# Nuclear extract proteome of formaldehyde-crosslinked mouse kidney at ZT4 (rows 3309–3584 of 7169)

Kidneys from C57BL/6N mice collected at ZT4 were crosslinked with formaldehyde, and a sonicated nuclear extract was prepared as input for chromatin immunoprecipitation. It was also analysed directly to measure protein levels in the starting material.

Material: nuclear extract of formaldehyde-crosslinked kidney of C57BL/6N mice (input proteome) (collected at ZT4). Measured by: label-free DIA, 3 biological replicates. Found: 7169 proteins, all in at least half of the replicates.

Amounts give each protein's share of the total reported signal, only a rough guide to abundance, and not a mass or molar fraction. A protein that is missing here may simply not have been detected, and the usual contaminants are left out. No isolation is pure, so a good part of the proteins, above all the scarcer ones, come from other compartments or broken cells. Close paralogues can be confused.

gene,name,amount (ppm),detected in,annotated in
Nek7,Serine/threonine-protein kinase Nek7,21,3/3,nucleus and cytoplasm
Lrp1,Prolow-density lipoprotein receptor-related protein 1,21,3/3,cell membrane and membrane
Asnsd1,"Predicted gene, 50478",21,3/3,
Rabep1,Rab GTPase-binding effector protein 1,21,3/3,cytoplasm and early endosome
F13b,Coagulation factor XIII B chain,21,3/3,secreted
Fkbp8,Peptidyl-prolyl cis-trans isomerase FKBP8,21,3/3,mitochondrion
Tapbp,Tapasin,21,3/3,endoplasmic reticulum
Otud7b,OTU domain-containing protein 7B,21,3/3,cytoplasm and nucleus
Tesc,Calcineurin B homologous protein 3,21,3/3,nucleus and cytoplasm
Fgd4,"FYVE, RhoGEF and PH domain-containing protein 4",21,3/3,cytoplasm and cytoskeleton
Dnajb6,DnaJ homolog subfamily B member 6,21,3/3,cytoplasm and perinuclear region
Hsd3b1,3 beta-hydroxysteroid dehydrogenase/Delta 5-->4-isomerase type 1,21,3/3,endoplasmic reticulum and mitochondrion
Chchd5,Coiled-coil-helix-coiled-coil-helix domain-containing protein 5,21,3/3,mitochondrion
Thumpd1,THUMP domain-containing protein 1,21,3/3,
Naa15,"N-alpha-acetyltransferase 15, NatA auxiliary subunit",21,3/3,cytoplasm and nucleus
Nox4,NADPH oxidase 4,21,3/3,cytoplasm and endoplasmic reticulum
Gars1,Glycine--tRNA ligase,21,3/3,cytoplasm and mitochondrion
Sestd1,SEC14 domain and spectrin repeat-containing protein 1,21,3/3,
Coa3,"Cytochrome c oxidase assembly factor 3 homolog, mitochondrial",21,3/3,mitochondrion
Anxa9,Annexin A9,21,3/3,
Clec3b,Tetranectin,21,3/3,secreted
Tfip11,Tuftelin-interacting protein 11,21,3/3,cytoplasm and nucleus
Sh3kbp1,SH3 domain-containing kinase-binding protein 1,21,3/3,cytoplasm and cytoskeleton
Specc1l,Cytospin-A,21,3/3,cytoplasm and cytoskeleton
Spryd4,SPRY domain-containing protein 4,21,3/3,
Mindy1,Ubiquitin carboxyl-terminal hydrolase MINDY-1,21,3/3,
Atp11a,Phospholipid-transporting ATPase IH,21,3/3,cell membrane and early endosome
Hspa12b,Heat shock 70 kDa protein 12B,21,3/3,
Dpysl3,Dihydropyrimidinase-related protein 3,21,3/3,cytoplasm and cell projection
Ogfod3,2-oxoglutarate and iron-dependent oxygenase domain-containing protein 3,21,3/3,membrane
Eva1b,Protein eva-1 homolog B,21,3/3,membrane
Polr2a,DNA-directed RNA polymerase II subunit RPB1,21,3/3,nucleus and cytoplasm
Uqcc2,Ubiquinol-cytochrome c reductase complex assembly factor 2,21,3/3,mitochondrion
Hsd3b3,3 beta-hydroxysteroid dehydrogenase/Delta 5-->4-isomerase type 3,21,3/3,endoplasmic reticulum and mitochondrion
Pi4k2a,Phosphatidylinositol 4-kinase type 2-alpha,21,3/3,Golgi and membrane raft
Aspm,Abnormal spindle-like microcephaly-associated protein homolog,21,3/3,cytoplasm and cytoskeleton
Agl,Glycogen debranching enzyme,21,3/3,
Plpp1,Phospholipid phosphatase 1,21,3/3,cell membrane and apical cell membrane
Casc3,Protein CASC3,21,3/3,cytoplasm and perinuclear region
Znf787,Zinc finger protein 787,21,3/3,nucleus
Gm49416,"Gm49416 readthrough, Predicted gene, 49416",21,3/3,
Pklr,Pyruvate kinase PKLR,21,3/3,
Cars1,"Cysteine--tRNA ligase, cytoplasmic",21,3/3,cytoplasm
Clec11a,C-type lectin domain family 11 member A,21,3/3,cytoplasm and secreted
Nedd4l,E3 ubiquitin-protein ligase NEDD4-like,21,3/3,cytoplasm and Golgi
Prkaa2,5'-AMP-activated protein kinase catalytic subunit alpha-2,21,3/3,cytoplasm and nucleus
Bacc1,BPTF-associated chromatin complex component 1,21,3/3,nucleus
Arhgdib,Rho GDP-dissociation inhibitor 2,21,3/3,cytoplasm and cytosol
Ssu72,RNA polymerase II subunit A C-terminal domain phosphatase SSU72,21,3/3,nucleus and cytoplasm
Scaf4,SR-related and CTD-associated factor 4,21,3/3,nucleus
Coq10b,"Coenzyme Q-binding protein COQ10 homolog B, mitochondrial",21,3/3,mitochondrion
Nfia,Nuclear factor 1 A-type,21,3/3,nucleus
Taf4,"Isoform of E9QAP7, TATA-box binding protein associated factor 4",21,3/3,
Cactin,Splicing factor Cactin,21,3/3,nucleus and cytoplasm
Mrpl52,Large ribosomal subunit protein mL52,21,3/3,mitochondrion
Frg1,Protein FRG1,21,3/3,nucleus and cajal body
Larp7,La-related protein 7,21,3/3,nucleus and nucleoplasm
Zfand2b,AN1-type zinc finger protein 2B,21,3/3,endoplasmic reticulum
Golph3,Golgi phosphoprotein 3,21,3/3,Golgi and mitochondrion
Erc1,ELKS/Rab6-interacting/CAST family member 1,21,3/3,cytoplasm and cytoskeleton
Nupl2,"Isoform of Q8CIC2, Nucleoporin like 2",21,3/3,
Wwtr1,WW domain-containing transcription regulator protein 1,21,3/3,nucleus and cytoplasm
Me3,"NADP-dependent malic enzyme, mitochondrial",20,3/3,mitochondrion
Gcc2,GRIP and coiled-coil domain-containing protein 2,20,3/3,cytoplasm and Golgi
Parp1,Poly [ADP-ribose] polymerase 1,20,3/3,chromosome and nucleus
Agk,"Acylglycerol kinase, mitochondrial",20,3/3,mitochondrion
Copz2,Coatomer subunit zeta-2,20,3/3,cytoplasm and cytosol
Cnot2,CCR4-NOT transcription complex subunit 2,20,3/3,cytoplasm and nucleus
Ppp1r1b,Protein phosphatase 1 regulatory subunit 1B,20,3/3,cytoplasm
Gtf2e2,General transcription factor IIE subunit 2,20,3/3,nucleus
Vamp4,Vesicle-associated membrane protein 4,20,3/3,Golgi
Sec24b,"Sec24 related gene family, member B (S. cerevisiae)",20,3/3,
Smpd2,Sphingomyelin phosphodiesterase 2,20,3/3,cell membrane
Paf1,RNA polymerase II-associated factor 1 homolog,20,3/3,nucleus
Vps16,Vacuolar protein sorting-associated protein 16 homolog,20,3/3,late endosome membrane and lysosome
Exosc3,Exosome complex component RRP40,20,3/3,cytoplasm and nucleus
Fxr2,RNA-binding protein FXR2,20,3/3,cytoplasm and cytoplasmic ribonucleoprotein granule
Gnpda1,Glucosamine-6-phosphate deaminase 1,20,3/3,cytoplasm
Fnta,Protein farnesyltransferase/geranylgeranyltransferase type-1 subunit alpha,20,3/3,
Dnajb12,DnaJ homolog subfamily B member 12,20,3/3,endoplasmic reticulum and nucleus
Ndufaf6,"NADH dehydrogenase (ubiquinone) complex I, assembly factor 6",20,3/3,mitochondrion
Sphk2,Sphingosine kinase 2,20,3/3,lysosome and cytoplasm
H2-Eb1,"H-2 class II histocompatibility antigen, E-B beta chain",20,3/3,membrane
Arfgap3,ADP-ribosylation factor GTPase-activating protein 3,20,3/3,cytoplasm and Golgi
Znf451,E3 SUMO-protein ligase ZNF451,20,3/3,nucleus and pml body
Adi1,Acireductone dioxygenase,20,3/3,cytoplasm and nucleus
Polb,DNA polymerase beta,20,3/3,nucleus and cytoplasm
Umps,Uridine 5'-monophosphate synthase,20,3/3,
L1cam,Neural cell adhesion molecule L1,20,3/3,cell membrane and cell projection
Ppp3ca,Protein phosphatase 3 catalytic subunit alpha,20,3/3,cytoplasm and cell membrane
Adissp,Adipose-secreted signaling protein,20,3/3,secreted
Mtrf1l,"Peptide chain release factor 1-like, mitochondrial",20,3/3,mitochondrion
Stx8,Syntaxin-8,20,3/3,membrane
Pcyox1,Prenylcysteine oxidase 1,20,3/3,lysosome
Sec61a2,Protein transport protein Sec61 subunit alpha isoform 2,20,3/3,endoplasmic reticulum
Galnt2,Polypeptide N-acetylgalactosaminyltransferase 2,20,3/3,Golgi and secreted
Gps1,COP9 signalosome complex subunit 1,20,3/3,cytoplasm and nucleus
Pdlim7,PDZ and LIM domain protein 7,20,3/3,cytoplasm and cytoskeleton
Dkc1,H/ACA ribonucleoprotein complex subunit DKC1,20,3/3,nucleus and nucleolus
Mrpl47,Large ribosomal subunit protein uL29m,20,3/3,mitochondrion
Snx27,Sorting nexin-27,20,3/3,early endosome membrane and cytoplasm
Hdgfl3,Hepatoma-derived growth factor-related protein 3,20,3/3,nucleus
Abcf3,ATP-binding cassette sub-family F member 3,20,3/3,
Hdac6,Protein deacetylase HDAC6,20,3/3,cytoplasm and cytoskeleton
Mark2,Serine/threonine-protein kinase MARK2,20,3/3,cell membrane and lateral cell membrane
Pard3,Partitioning defective 3 homolog,20,3/3,cytoplasm and endomembrane system
Ipo8,Importin-8,20,3/3,cytoplasm and nucleus
Hpd,4-hydroxyphenylpyruvate dioxygenase,20,3/3,cytoplasm and endoplasmic reticulum
Wipi2,WD repeat domain phosphoinositide-interacting protein 2,20,3/3,preautophagosomal structure membrane
H2-Aa,"H-2 class II histocompatibility antigen, A-B alpha chain",20,3/3,membrane
Dhcr24,Delta(24)-sterol reductase,20,3/3,endoplasmic reticulum and Golgi
C1qb,Complement C1q subcomponent subunit B,20,3/3,secreted and cell surface
Pon1,Serum paraoxonase/arylesterase 1,20,3/3,secreted and extracellular space
Nudt9,"ADP-ribose pyrophosphatase, mitochondrial",20,3/3,mitochondrion
Dysf,Dysferlin,20,3/3,cell membrane and sarcolemma
Coq7,"NADPH-dependent 3-demethoxyubiquinone 3-hydroxylase, mitochondrial",20,3/3,mitochondrion
Pde4c,"3',5'-cyclic-AMP phosphodiesterase 4C",20,3/3,cell projection and cilium
Papln,Papilin,20,3/3,secreted
Hcls1,Hematopoietic lineage cell-specific protein,20,3/3,mitochondrion
Supt5h,Transcription elongation factor SPT5,20,3/3,nucleus
Plekha5,"Pleckstrin homology domain containing, family A member 5",20,3/3,
Hmgcs1,"Hydroxymethylglutaryl-CoA synthase, cytoplasmic",20,3/3,cytoplasm
Jpt2,Jupiter microtubule associated homolog 2,20,3/3,cytoplasm and nucleus
Cdhr5,Cadherin-related family member 5,20,3/3,apical cell membrane and cell projection
Tomm22,Mitochondrial import receptor subunit TOM22 homolog,20,3/3,mitochondrion
Ifi204,Interferon-activable protein 204,20,3/3,nucleus and nucleolus
Ebna1bp2,Probable rRNA-processing protein EBP2,20,3/3,nucleus and nucleolus
Cog2,Conserved oligomeric Golgi complex subunit 2,20,3/3,Golgi
RtcA,RNA 3'-terminal phosphate cyclase,20,3/3,nucleus and nucleoplasm
Entpd1,Ectonucleoside triphosphate diphosphohydrolase 1,20,3/3,membrane and caveola
Thy1,Thy-1 membrane glycoprotein,20,3/3,cell membrane
Sdhd,"Succinate dehydrogenase [ubiquinone] cytochrome b small subunit, mitochondrial",20,3/3,mitochondrion
Sh3bgrl,Adapter Sh3bgrl,20,3/3,cytoplasm and cytosol
Heatr5b,HEAT repeat-containing protein 5B,20,3/3,cytoplasm and perinuclear region
Sfn,14-3-3 protein sigma,20,3/3,cytoplasm and nucleus
Bet1l,BET1-like protein,20,3/3,Golgi
Ube2b,Ubiquitin-conjugating enzyme E2 B,20,3/3,cell membrane and nucleus
Carmil1,F-actin-uncapping protein LRRC16A,20,3/3,cytoplasm and cytoskeleton
Actr10,Actin-related protein 10,20,3/3,cytoplasm and cytoskeleton
Arhgef2,Rho guanine nucleotide exchange factor 2,20,3/3,cytoplasm and cytoskeleton
Pelo,Protein pelota homolog,20,3/3,cytoplasm
Sars2,"Serine--tRNA ligase, mitochondrial",19,3/3,mitochondrion
Mff,Mitochondrial fission factor,19,3/3,mitochondrion and peroxisome
Cog5,Conserved oligomeric Golgi complex subunit 5,19,3/3,cytoplasm and cytosol
Nphs2,Podocin,19,3/3,membrane
Lifr,Leukemia inhibitory factor receptor,19,3/3,cell membrane and secreted
Vac14,Protein VAC14 homolog,19,3/3,endosome membrane and microsome membrane
Cd34,Hematopoietic progenitor cell antigen CD34,19,3/3,membrane
Otc,"Ornithine transcarbamylase, mitochondrial",19,2/3,mitochondrion
Bnip1,Vesicle transport protein SEC20,19,3/3,endoplasmic reticulum and mitochondrion
Trip4,Activating signal cointegrator 1,19,3/3,nucleus and cytoplasm
Stk4,Serine/threonine-protein kinase 4,19,3/3,cytoplasm and nucleus
Vwa5a,von Willebrand factor A domain-containing protein 5A,19,3/3,
Shpk,Sedoheptulokinase,19,3/3,cytoplasm
Tmed5,Transmembrane emp24 domain-containing protein 5,19,3/3,endoplasmic reticulum and Golgi
Yap1,Transcriptional coactivator YAP1,19,3/3,cytoplasm and nucleus
Abhd6,Monoacylglycerol lipase ABHD6,19,3/3,late endosome membrane and lysosome
Arl13b,ADP-ribosylation factor-like protein 13B,19,3/3,cell projection and cilium membrane
Apeh,Acylamino-acid-releasing enzyme,19,3/3,cytoplasm
Eif4e2,Eukaryotic translation initiation factor 4E type 2,19,3/3,cytoplasm and p-body
Ube2l6,Ubiquitin/ISG15-conjugating enzyme E2 L6,19,3/3,
Ppp2r5c,Serine/threonine-protein phosphatase 2A 56 kDa regulatory subunit gamma isoform,19,3/3,nucleus and chromosome
Ubxn6,UBX domain-containing protein 6,19,3/3,cytoplasm and cytosol
Snx15,Sorting nexin-15,19,3/3,cytoplasm and membrane
Rbfox2,RNA binding protein fox-1 homolog 2,19,3/3,nucleus and cytoplasm
Terf2ip,Telomeric repeat-binding factor 2-interacting protein 1,19,3/3,nucleus and cytoplasm
Slc25a46,Mitochondrial outer membrane protein SLC25A46,19,3/3,mitochondrion
Thoc6,THO complex subunit 6 homolog,19,3/3,nucleus
Dpf2,Zinc finger protein ubi-d4,19,3/3,nucleus and cytoplasm
Cfdp1,Craniofacial development protein 1,19,3/3,chromosome and centromere
Cspg4,Chondroitin sulfate proteoglycan 4,19,3/3,cell membrane and apical cell membrane
Ntpcr,Cancer-related nucleoside-triphosphatase homolog,19,3/3,
Trim25,E3 ubiquitin/ISG15 ligase TRIM25,19,3/3,cytoplasm and stress granule
Cyp7b1,Cytochrome P450 7B1,19,3/3,endoplasmic reticulum and microsome membrane
Serpina6,Corticosteroid-binding globulin,19,3/3,secreted
Timm29,Mitochondrial import inner membrane translocase subunit Tim29,19,3/3,mitochondrion
Lrrc57,Leucine-rich repeat-containing protein 57,19,3/3,membrane
Mipep,Mitochondrial intermediate peptidase,19,3/3,mitochondrion
Cpt1b,"Carnitine O-palmitoyltransferase 1, muscle isoform",19,3/3,mitochondrion
Mad1l1,Mitotic spindle assembly checkpoint protein MAD1,19,3/3,nucleus and chromosome
Krt20,"Keratin, type I cytoskeletal 20",19,3/3,
Upf2,Regulator of nonsense transcripts 2,19,3/3,cytoplasm and perinuclear region
Wac,WW domain-containing adapter protein with coiled-coil,19,3/3,nucleus
Pqbp1,Polyglutamine-binding protein 1,19,3/3,nucleus and cytoplasmic granule
Ppcs,Phosphopantothenate--cysteine ligase,19,3/3,
Cpeb2,Cytoplasmic polyadenylation element-binding protein 2,19,3/3,cytoplasm
Asb6,Ankyrin repeat and SOCS box protein 6,19,3/3,cytoplasm
Trir,Telomerase RNA component interacting RNase,19,3/3,
Ociad2,OCIA domain-containing protein 2,19,3/3,endosome and mitochondrion
Ubl3,Ubiquitin-like protein 3,19,3/3,cell membrane
Wbp2,WW domain-binding protein 2,19,3/3,cytoplasm and nucleus
Vwf,von Willebrand factor,19,3/3,secreted and extracellular space
Rcsd1,CapZ-interacting protein,19,3/3,
Misp3,MISP family member 3,19,3/3,
Ing1,Inhibitor of growth protein 1,19,3/3,nucleus
Akap9,A-kinase anchor protein 9,19,3/3,Golgi and cytoplasm
Prrc2b,Protein PRRC2B,19,3/3,
Eva1a,Protein eva-1 homolog A,19,3/3,endoplasmic reticulum and lysosome
Zc3h18,Zinc finger CCCH domain-containing protein 18,19,3/3,nucleus
Ankle2,Ankyrin repeat and LEM domain-containing protein 2,19,3/3,endoplasmic reticulum
Prmt5,Protein arginine N-methyltransferase 5,19,3/3,cytoplasm and nucleus
Arhgap18,Rho GTPase-activating protein 18,19,3/3,cytoplasm
Rnpc3,RNA-binding region-containing protein 3,19,3/3,nucleus
Lratd2,LRAT domain containing 1,19,3/3,
Stx18,Syntaxin-18,19,3/3,endoplasmic reticulum and Golgi
Stub1,E3 ubiquitin-protein ligase CHIP,19,3/3,cytoplasm and nucleus
Xrcc6,X-ray repair cross-complementing protein 6,19,3/3,nucleus and chromosome
Gtpbp1,GTP-binding protein 1,19,3/3,cytoplasm
Thoc1,THO complex subunit 1,19,3/3,nucleus and nucleoplasm
Ranbp3,Ran-binding protein 3,19,3/3,cytoplasm and nucleus
Eif2b4,Translation initiation factor eIF2B subunit delta,19,3/3,cytoplasm and cytosol
Nhsl3,NHS-like protein 3,19,3/3,
Efl1,Elongation factor-like GTPase 1,19,3/3,
Ccnt1,Cyclin-T1,19,3/3,nucleus
Rgl3,Ral guanine nucleotide dissociation stimulator-like 3,19,3/3,
Kpna1,Importin subunit alpha-5,19,3/3,cytoplasm and nucleus
Hnmt,Histamine N-methyltransferase,19,3/3,cytoplasm
Usp24,Ubiquitin carboxyl-terminal hydrolase 24,19,3/3,
Cnpy4,Protein canopy homolog 4,19,3/3,secreted
Atg16l1,Autophagy-related protein 16-1,19,3/3,cytoplasm and preautophagosomal structure membrane
Mms19,MMS19 nucleotide excision repair protein homolog,19,3/3,nucleus and cytoplasm
Rasip1,Ras-interacting protein 1,19,3/3,cytoplasm and perinuclear region
Crocc,Rootletin,19,3/3,cytoplasm and cytoskeleton
Atp13a1,Endoplasmic reticulum transmembrane helix translocase,19,3/3,endoplasmic reticulum
Abhd10,"Palmitoyl-protein thioesterase ABHD10, mitochondrial",19,3/3,mitochondrion
Itgb5,Integrin beta-5,19,3/3,cell membrane
Znrd2,Protein ZNRD2,19,3/3,cytoplasm
Man1a1,"Mannosyl-oligosaccharide 1,2-alpha-mannosidase IA",19,3/3,Golgi
Egfr,Epidermal growth factor receptor,18,3/3,cell membrane and endoplasmic reticulum
Selenos,Selenoprotein S,18,3/3,endoplasmic reticulum and cytoplasm
Kank2,KN motif and ankyrin repeat domain-containing protein 2,18,3/3,cytoplasm and mitochondrion
Vps53,Vacuolar protein sorting-associated protein 53 homolog,18,3/3,Golgi and endosome membrane
Rwdd4,RWD domain-containing protein 4,18,3/3,
Nfkb1,Nuclear factor NF-kappa-B p105 subunit,18,3/3,cytoplasm and nucleus
Glrx5,"Glutaredoxin-related protein 5, mitochondrial",18,3/3,mitochondrion
Tgoln1,Trans-Golgi network integral membrane protein 1,18,3/3,cell membrane and Golgi
Mrps30,Large ribosomal subunit protein mL65,18,3/3,mitochondrion
Pus10,tRNA pseudouridine synthase Pus10,18,3/3,nucleus and cytoplasm
Txndc9,Thioredoxin domain-containing protein 9,18,3/3,cytoplasm and nucleus
Nup85,Nuclear pore complex protein Nup85,18,3/3,nucleus and nuclear pore complex
Emc10,ER membrane protein complex subunit 10,18,3/3,secreted and endoplasmic reticulum
Kctd9,BTB/POZ domain-containing protein KCTD9,18,3/3,
Ctsh,Pro-cathepsin H,18,3/3,lysosome
Ubl7,Ubiquitin-like protein 7,18,3/3,
Tacc2,"Isoform of Q9JJG0, Transforming, acidic coiled-coil containing protein 2",18,3/3,
Ubp1,Upstream-binding protein 1,18,3/3,nucleus
Smndc1,Survival of motor neuron-related-splicing factor 30,18,3/3,nucleus and cajal body
Mylk3/Mylk4/Mylk2,Myosin light chain kinase 3,18,3/3,cytoplasm
Stx17,Syntaxin-17,18,3/3,endoplasmic reticulum and smooth endoplasmic reticulum membrane
Hexa,Beta-hexosaminidase subunit alpha,18,3/3,lysosome
Gng2,Guanine nucleotide-binding protein G(I)/G(S)/G(O) subunit gamma-2,18,3/3,cell membrane
Tbc1d9b,TBC1 domain family member 9B,18,3/3,membrane
Dpysl5,Dihydropyrimidinase-related protein 5,18,3/3,cytoplasm
Cp,Ceruloplasmin,18,3/3,secreted
Txnl4a,Thioredoxin-like protein 4A,18,3/3,nucleus
Q80X32,UPF0461 protein C5orf24 homolog,18,3/3,
Q922M7,Ashwin,18,3/3,nucleus
Atpaf1,ATP synthase mitochondrial F1 complex assembly factor 1,18,3/3,mitochondrion
Iglc1,Immunoglobulin lambda constant 1,18,3/3,
Lamp2,Lysosome-associated membrane glycoprotein 2,18,3/3,lysosome and endosome membrane
Gstm7,Glutathione S-transferase Mu 7,18,3/3,cytoplasm
Notch2,Neurogenic locus notch homolog protein 2,18,3/3,cell membrane and nucleus
Hspbp1,Hsp70-binding protein 1,18,3/3,
Adnp,Activity-dependent neuroprotector homeobox protein,18,3/3,nucleus and chromosome
Mpz,Myelin protein P0,18,3/3,cell membrane
Rps6ka3,Ribosomal protein S6 kinase alpha-3,18,3/3,nucleus and cytoplasm
H2-Q8,"H-2 class I histocompatibility antigen, Q8 alpha chain",18,2/3,membrane
Dffa,DNA fragmentation factor subunit alpha,18,3/3,cytoplasm
Maf,Transcription factor Maf,18,3/3,nucleus
Irf2bp1,Interferon regulatory factor 2-binding protein 1,18,3/3,nucleus
Rhob,Rho-related GTP-binding protein RhoB,18,3/3,late endosome membrane and cell membrane
Tdrd3,Tudor domain-containing protein 3,18,3/3,cytoplasm and nucleus
Gcc1,GRIP and coiled-coil domain-containing protein 1,18,3/3,cytoplasm and Golgi
Poglut1,Protein O-glucosyltransferase 1,18,3/3,endoplasmic reticulum
Skic2,Superkiller complex protein 2,18,3/3,nucleus and cytoplasm
H2bc21,Histone H2B type 2-E,18,3/3,nucleus and chromosome